## Catalase (EC 1.11.1.6) (BT_1971) in Bacteroides thetaiotaomicron [Q8A6B4]

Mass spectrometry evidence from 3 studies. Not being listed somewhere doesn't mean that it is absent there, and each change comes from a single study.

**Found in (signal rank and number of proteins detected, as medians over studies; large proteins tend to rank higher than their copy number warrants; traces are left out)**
* cultured cells; rank 840 of 2000 (3 studies, 270 to 850)
* cultured cells (Bacteroides thetaiotaomicron with Agathobacter rectalis); rank 890 of 2000 (1 study)

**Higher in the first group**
* BT1221 (G6PDH) deletion vs wild type, in whole cells of Bacteroides thetaiotaomicron VPI-5482: 3-fold (n=6)
* rokA (glucokinase) deletion vs wild type, in whole cells of Bacteroides thetaiotaomicron VPI-5482: 6.4-fold (n=5)
* rokA deletion in ppGpp0 background vs ppGpp0 alone, in whole cells of Bacteroides thetaiotaomicron VPI-5482: 4.6-fold (n=6)